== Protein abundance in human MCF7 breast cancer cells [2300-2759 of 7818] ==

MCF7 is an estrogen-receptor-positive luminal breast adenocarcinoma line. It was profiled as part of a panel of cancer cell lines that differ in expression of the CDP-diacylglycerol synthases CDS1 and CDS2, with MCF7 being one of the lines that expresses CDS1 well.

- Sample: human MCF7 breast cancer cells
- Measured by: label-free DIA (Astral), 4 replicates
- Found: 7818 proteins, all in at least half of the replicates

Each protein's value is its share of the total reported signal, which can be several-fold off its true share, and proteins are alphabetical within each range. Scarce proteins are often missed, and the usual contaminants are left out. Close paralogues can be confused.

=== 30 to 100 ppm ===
- AAGAB [Q6PD74]
- ABHD16A [O95870]
- ACADSB [P45954]
- ACOT2/ACOT1 [P49753]
- ACOT9 [Q9Y305]
- ACTR10 [Q9NZ32]
- ADPGK [Q9BRR6]
- ADPRS [Q9NX46]
- AFDN [P55196]
- AGFG1 [P52594]
- AK4 [P27144]
- AKAP1 [Q92667]
- AKAP9 [Q99996]
- AKR1C4/AKR1C3/AKR1C2/… [P17516]
- ALCAM [Q13740]
- ALG5 [Q9Y673]
- ALG8 [Q9BVK2]
- ANK3 [Q12955]
- ANKFY1 [Q9P2R3]
- ANKRD50 [Q9ULJ7]
- ANKRD52 [Q8NB46]
- ANXA9 [O76027]
- AP1G2 [O75843]
- AP2A2 [O94973]
- ARAF [P10398]
- ARFGEF2 [Q9Y6D5]
- ARL2 [P36404]
- ARL8A [Q96BM9]
- ARMCX3 [Q9UH62]
- ARRB1 [P49407]
- ASCC1 [Q8N9N2]
- ASF1A [Q9Y294]
- ASF1B [Q9NVP2]
- ATP2B1 [P20020]
- ATP5MK [Q96IX5]
- ATP6V1D [Q9Y5K8]
- ATP6V1G1 [O75348]
- AUP1 [Q9Y679]
- B2M [P61769]
- BABAM2 [Q9NXR7]
- BAG5 [Q9UL15]
- BAIAP2 [Q9UQB8]
- BCAR1 [P56945]
- BCAS2 [O75934]
- BLMH [Q13867]
- BLOC1S5 [Q8TDH9]
- BNIP1 [Q12981]
- BPTF [Q12830]
- BRD3 [Q15059]
- BTAF1 [O14981]
- BUD23 [O43709]
- BUD31 [P41223]
- BYSL [Q13895]
- C11orf68 [Q9H3H3]
- C18orf32 [Q8TCD1]
- C8orf33 [Q9H7E9]
- CANT1 [Q8WVQ1]
- CASKIN2 [Q8WXE0]
- CASP6 [P55212]
- CBFB [Q13951]
- CCDC137 [Q6PK04]
- CCDC22 [O60826]
- CCS [O14618]
- CD2AP [Q9Y5K6]
- CD44 [P16070]
- CD55 [P08174]
- CDC45 [O75419]
- CDH1 [P12830]
- CDK5RAP3 [Q96JB5]
- CDK9 [P50750]
- CENPB [P07199]
- CGN [Q9P2M7]
- CHERP [Q8IWX8]
- CIAO2A [Q9H5X1]
- CLIP1 [P30622]
- CNOT10 [Q9H9A5]
- CNOT3 [O75175]
- COA7 [Q96BR5]
- COASY [Q13057]
- COG3 [Q96JB2]
- COG7 [P83436]
- COG8 [Q96MW5]
- COQ6 [Q9Y2Z9]
- CPSF2 [Q9P2I0]
- CPT2 [P23786]
- CRYBG1 [Q9Y4K1]
- CRYL1 [Q9Y2S2]
- CRYZ [Q08257]
- CTNNB1 [P35222]
- CTR9 [Q6PD62]
- CYP51A1 [Q16850]
- DBR1 [Q9UK59]
- DCPS [Q96C86]
- DDB2 [Q92466]
- DDX20 [Q9UHI6]
- DDX41 [Q9UJV9]
- DERA [Q9Y315]
- DHRS7B [Q6IAN0]
- DHX16 [O60231]
- DHX29 [Q7Z478]
- DHX30 [Q7L2E3]
- DHX36 [Q9H2U1]
- DIMT1 [Q9UNQ2]
- DMAC2 [Q9NW81]
- DNAJB12 [Q9NXW2]
- DNAJC13 [O75165]
- DNAJC3 [Q13217]
- DNASE2 [O00115]
- DNM1L [O00429]
- DOCK6 [Q96HP0]
- DR1 [Q01658]
- DRAP1 [Q14919]
- DRG2 [P55039]
- DYNLRB1 [Q9NP97]
- EARS2 [Q5JPH6]
- EIF2B4 [Q9UI10]
- ELAC2 [Q9BQ52]
- ELP1 [O95163]
- EMG1 [Q92979]
- EPS8 [Q12929]
- EPS8L2 [Q9H6S3]
- ERGIC2 [Q96RQ1]
- EXOC1 [Q9NV70]
- EXOC3 [O60645]
- EXOC6B [Q9Y2D4]
- EXOC8 [Q8IYI6]
- EXOSC1 [Q9Y3B2]
- EXOSC2 [Q13868]
- EXOSC8 [Q96B26]
- FADD [Q13158]
- FAM136A [Q96C01]
- FAR1 [Q8WVX9]
- FBXO28 [Q9NVF7]
- FECH [P22830]
- FIP1L1 [Q6UN15]
- FKBP9 [O95302]
- FXYD3 [Q14802]
- GADD45GIP1 [Q8TAE8]
- GALNT3 [Q14435]
- GATA3 [P23771]
- GATAD2A [Q86YP4]
- GATAD2B [Q8WXI9]
- GBE1 [Q04446]
- GBF1 [Q92538]
- GEMIN4 [P57678]
- GIGYF2 [Q6Y7W6]
- GIPC2 [Q8TF65]
- GLRX5 [Q86SX6]
- GLS [O94925]
- GMPPA [Q96IJ6]
- GNG12 [Q9UBI6]
- GNL1 [P36915]
- GNL2 [Q13823]
- GOLGB1 [Q14789]
- GOSR2 [O14653]
- GPR107 [Q5VW38]
- GPR89A/GPR89B [B7ZAQ6]
- GRHL2 [Q6ISB3]
- GRWD1 [Q9BQ67]
- GSK3B [P49841]
- GTF2A2 [P52657]
- GTF2F1 [P35269]
- GTF3C1 [Q12789]
- GTF3C2 [Q8WUA4]
- GTPBP3 [Q969Y2]
- GYS1 [P13807]
- H2BC26/H2BC20P/H2BC19P [Q8N257]
- HARS2 [P49590]
- HDDC2 [Q7Z4H3]
- HIBCH [Q6NVY1]
- HIRIP3 [Q9BW71]
- HLA-C [P10321]
- HMCES [Q96FZ2]
- HMGCL [P35914]
- HMGN2 [P05204]
- HNRNPLL [Q8WVV9]
- HP1BP3 [Q5SSJ5]
- HRAS [P01112]
- HSDL1 [Q3SXM5]
- HSDL2 [Q6YN16]
- IAH1 [Q2TAA2]
- IDH3B [O43837]
- IGBP1 [P78318]
- IMP4 [Q96G21]
- INPPL1 [O15357]
- IRF2BP1 [Q8IU81]
- IRF2BPL [Q9H1B7]
- IRS1 [P35568]
- ITPK1 [Q13572]
- ITPR3 [Q14573]
- IWS1 [Q96ST2]
- KAT7 [O95251]
- KIF11 [P52732]
- KLC2 [Q9H0B6]
- KLHDC4 [Q8TBB5]
- LANCL2 [Q9NS86]
- LARP7 [Q4G0J3]
- LAS1L [Q9Y4W2]
- LIMA1 [Q9UHB6]
- LIN7C [Q9NUP9]
- LRSAM1 [Q6UWE0]
- LSM1 [O15116]
- LSM12 [Q3MHD2]
- LSR [Q86X29]
- LUC7L3 [O95232]
- MAN2A1 [Q16706]
- MANF [P55145]
- MAP2K4 [P45985]
- MAPT [P10636]
- MARCHF5 [Q9NX47]
- MCMBP [Q9BTE3]
- MCUR1 [Q96AQ8]
- MEMO1 [Q9Y316]
- MEPCE [Q7L2J0]
- MFAP1 [P55081]
- MFF [Q9GZY8]
- MMUT [P22033]
- MPG [P29372]
- MREG [Q8N565]
- MRGBP [Q9NV56]
- MRM3 [Q9HC36]
- MRPL13 [Q9BYD1]
- MRPL14 [Q6P1L8]
- MRPL17 [Q9NRX2]
- MRPL18 [Q9H0U6]
- MRPL2 [Q5T653]
- MRPL23 [Q16540]
- MRPL28 [Q13084]
- MRPL3 [P09001]
- MRPL37 [Q9BZE1]
- MRPL38 [Q96DV4]
- MRPL40 [Q9NQ50]
- MRPL45 [Q9BRJ2]
- MRPL53 [Q96EL3]
- MRPS12 [O15235]
- MRPS15 [P82914]
- MRPS16 [Q9Y3D3]
- MRPS17 [Q9Y2R5]
- MRPS21 [P82921]
- MRPS5 [P82675]
- MTHFS [P49914]
- MTPAP [Q9NVV4]
- MTX2 [O75431]
- MVK [Q03426]
- MYCBP2 [O75592]
- NAA25 [Q14CX7]
- NACA4P [Q9BZK3]
- NAPG [Q99747]
- NCAPD2 [Q15021]
- NDRG3 [Q9UGV2]
- NDUFAF2 [Q8N183]
- NDUFB5 [O43674]
- NDUFB9 [Q9Y6M9]
- NDUFS1 [P28331]
- NEBL [O76041]
- NELFA [Q9H3P2]
- NENF [Q9UMX5]
- NFKB1 [P19838]
- NHLRC2 [Q8NBF2]
- NIF3L1 [Q9GZT8]
- NOC3L [Q8WTT2]
- NOL11 [Q9H8H0]
- NOL6 [Q9H6R4]
- NOP53 [Q9NZM5]
- NOSIP [Q9Y314]
- NT5C [Q8TCD5]
- NT5C3A [Q9H0P0]
- NUBP2 [Q9Y5Y2]
- NUDCD3 [Q8IVD9]
- NUDT11/NUDT4/NUDT10/… [Q96G61]
- NUDT2 [P50583]
- NUDT3 [O95989]
- NUMB [P49757]
- NUP35 [Q8NFH5]
- NUP37 [Q8NFH4]
- NUP58 [Q9BVL2]
- NUP62 [P37198]
- NUP88 [Q99567]
- OARD1 [Q9Y530]
- OCIAD2 [Q56VL3]
- ODF2 [Q5BJF6]
- OGFOD2 [Q6N063]
- OGT [O15294]
- OPA3 [Q9H6K4]
- OTUD6B [Q8N6M0]
- PAAF1 [Q9BRP4]
- PAFAH1B2 [P68402]
- PAK1IP1 [Q9NWT1]
- PAPOLA [P51003]
- PARN [O95453]
- PAXX [Q9BUH6]
- PBK [Q96KB5]
- PCCB [P05166]
- PDE12 [Q6L8Q7]
- PDIA5 [Q14554]
- PDP1 [Q9P0J1]
- PEPD [P12955]
- PGK2 [P07205]
- PHF6 [Q8IWS0]
- PIGS [Q96S52]
- PIGT [Q969N2]
- PITHD1 [Q9GZP4]
- PLOD2 [O00469]
- PLRG1 [O43660]
- POFUT1 [Q9H488]
- POLR1A [O95602]
- POLR1C [O15160]
- POLR2K [P53803]
- POLRMT [O00411]
- PPIE [Q9UNP9]
- PPP1R10 [Q96QC0]
- PPP1R14B [Q96C90]
- PPP1R18 [Q6NYC8]
- PPP1R8 [Q12972]
- PPP1R9B [Q96SB3]
- PRCC [Q92733]
- PRKAA1 [Q13131]
- PRKACA [P17612]
- PROSER2 [Q86WR7]
- PRPS2 [P11908]
- PRRC2A [P48634]
- PSMG2 [Q969U7]
- PTDSS1 [P48651]
- PTGR1 [Q14914]
- PTPN6 [P29350]
- PUDP [Q08623]
- RAB3GAP1 [Q15042]
- RAB4A [P20338]
- RAB9A [P51151]
- RABAC1 [Q9UI14]
- RABEP2 [Q9H5N1]
- RABGAP1 [Q9Y3P9]
- RABGGTA [Q92696]
- RAVER1 [Q8IY67]
- RB1 [P06400]
- RBM15 [Q96T37]
- RBM27 [Q9P2N5]
- RCOR1 [Q9UKL0]
- RDH13 [Q8NBN7]
- RFC5 [P40937]
- RHOT2 [Q8IXI1]
- RING1 [Q06587]
- RIOX1 [Q9H6W3]
- RNF113A [O15541]
- RNF40 [O75150]
- RPL22L1 [Q6P5R6]
- RPP40 [O75818]
- RPS6KA3 [P51812]
- RRP1B [Q14684]
- RRP9 [O43818]
- RSU1 [Q15404]
- RTF1 [Q92541]
- SCARB1 [Q8WTV0]
- SCO2 [O43819]
- SCYL1 [Q96KG9]
- SCYL2 [Q6P3W7]
- SEC61G [P60059]
- SEL1L [Q9UBV2]
- SELENOT [P62341]
- SEPHS1 [P49903]
- SETD7 [Q8WTS6]
- SF3B5 [Q9BWJ5]
- SFT2D2 [O95562]
- SHPK [Q9UHJ6]
- SIL1 [Q9H173]
- SLC27A3 [Q5K4L6]
- SLC27A4 [Q6P1M0]
- SLC9A1 [P19634]
- SLK [Q9H2G2]
- SLX9 [Q9NSI2]
- SMAP1 [Q8IYB5]
- SMARCA4 [P51532]
- SMC6 [Q96SB8]
- SMG1 [Q96Q15]
- SMG8 [Q8ND04]
- SMYD5 [Q6GMV2]
- SNAP23 [O00161]
- SPATC1L [Q9H0A9]
- SPTBN2 [O15020]
- SQOR [Q9Y6N5]
- SRA1 [Q9HD15]
- SRBD1 [Q8N5C6]
- SRD5A3 [Q9H8P0]
- SRPK1 [Q96SB4]
- STAM2 [O75886]
- STAMBP [O95630]
- STAU2 [Q9NUL3]
- STEAP3 [Q658P3]
- STK24 [Q9Y6E0]
- STK38 [Q15208]
- STXBP3 [O00186]
- SULT1A2/SULT1A1/SULT1A3/… [P50226]
- SUPT4H1 [P63272]
- SVIL [O95425]
- SWAP70 [Q9UH65]
- SYTL2 [Q9HCH5]
- SZRD1 [Q7Z422]
- TAPBP [O15533]
- TBC1D5 [Q92609]
- TBC1D9B [Q66K14]
- TBCD [Q9BTW9]
- TBL1XR1 [Q9BZK7]
- TES [Q9UGI8]
- TEX10 [Q9NXF1]
- THOC6 [Q86W42]
- THOC7 [Q6I9Y2]
- THOP1 [P52888]
- THUMPD3 [Q9BV44]
- TIGAR [Q9NQ88]
- TLK2 [Q86UE8]
- TMBIM6 [P55061]
- TMED4 [Q7Z7H5]
- TMED5 [Q9Y3A6]
- TMED8 [Q6PL24]
- TMEM167A [Q8TBQ9]
- TMEM41A [Q96HV5]
- TMX2 [Q9Y320]
- TNIP2 [Q8NFZ5]
- TNKS1BP1 [Q9C0C2]
- TOM1L1 [O75674]
- TOMM22 [Q9NS69]
- TPMT [P51580]
- TPP2 [P29144]
- TRAF2 [Q12933]
- TRAFD1 [O14545]
- TRAPPC13 [A5PLN9]
- TRAPPC2L [Q9UL33]
- TRIM16 [O95361]
- TRMT112 [Q9UI30]
- TRUB1 [Q8WWH5]
- TSG101 [Q99816]
- TSPAN13 [O95857]
- TSPYL5 [Q86VY4]
- TSR1 [Q2NL82]
- TUBAL3 [A6NHL2]
- TUBG1/TUBG2 [P23258]
- UAP1L1 [Q3KQV9]
- UBE2G2 [P60604]
- UBE2R2 [Q712K3]
- UBQLN2 [Q9UHD9]
- UHRF1 [Q96T88]
- UNG [P13051]
- USP32 [Q8NFA0]
- VAV2 [P52735]
- VPS26B [Q4G0F5]
- VPS33B [Q9H267]
- VPS53 [Q5VIR6]
- WASF2 [Q9Y6W5]
- WASHC2C/WASHC2A [Q9Y4E1]
- WDR36 [Q8NI36]
- WDR77 [Q9BQA1]
- WNK1 [Q9H4A3]
- XAB2 [Q9HCS7]
- XPO6 [Q96QU8]
- XPO7 [Q9UIA9]
- YLPM1 [P49750]
- YME1L1 [Q96TA2]
- ZC3H7A [Q8IWR0]
- ZFYVE21 [Q9BQ24]
- ZNRD2 [O60232]